**ABC transporter domain-containing protein (CHLRE_15g637761v5) in Chlamydomonas reinhardtii**

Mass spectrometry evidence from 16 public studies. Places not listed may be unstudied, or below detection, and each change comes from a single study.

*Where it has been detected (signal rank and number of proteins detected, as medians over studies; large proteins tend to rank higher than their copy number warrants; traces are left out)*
• cultured cells | no. 1200 of 2600 (13 studies, middle half 910 to 1600)

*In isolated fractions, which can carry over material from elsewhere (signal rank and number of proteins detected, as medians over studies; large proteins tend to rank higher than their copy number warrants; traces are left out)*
• cultured cells, lipid droplets | no. 94 of 390 (1 study)
• cultured cells, mitochondria | no. 120 of 600 (1 study)
• cultured cells, membranes | no. 360 of 1800 (1 study)
• cultured cells, thylakoids | no. 650 of 2200 (1 study)

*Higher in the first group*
• Chlamydomonas reinhardtii CC-4349 cells grown photoautotrophically | very low CO2 (24 h) vs high CO2, in wild type | 1.9× (n=6)